Proteasome regulatory non-ATPase subunit 2, putative (Tc00.1047053510901.150) in Trypanosoma cruzi

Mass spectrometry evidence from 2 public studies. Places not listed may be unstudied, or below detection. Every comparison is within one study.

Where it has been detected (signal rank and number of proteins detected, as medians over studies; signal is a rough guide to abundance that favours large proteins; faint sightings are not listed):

- cultured cells (Trypanosoma cruzi with Rattus norvegicus) [no. 210 of 3100 (1 study)]
- cultured cells [no. 290 of 3200 (1 study)]
- epimastigotes [no. 610 of 7500 (1 study)]
- amastigotes [no. 890 of 4700 (1 study)]
- trypomastigotes [no. 960 of 3400 (1 study)]

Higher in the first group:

- metacyclic trypomastigotes vs epimastigotes [Trypanosoma cruzi Sylvio X10 metacyclic trypomastigotes purified from culture vs Trypanosoma cruzi Sylvio X10 epimastigotes from axenic culture]: 1.3× (n=4)
- amastigotes vs epimastigotes [Trypanosoma cruzi Sylvio X10 amastigotes purified from infected H9-C2 cardiomyocyte cultures vs Trypanosoma cruzi Sylvio X10 epimastigotes from axenic culture]: 1.4× (n=4)
- cell-derived trypomastigotes vs epimastigotes [Trypanosoma cruzi Sylvio X10 cell culture-derived trypomastigotes from infected H9-C2 cardiomyocyte cultures vs Trypanosoma cruzi Sylvio X10 epimastigotes from axenic culture]: 1.5× (n=4)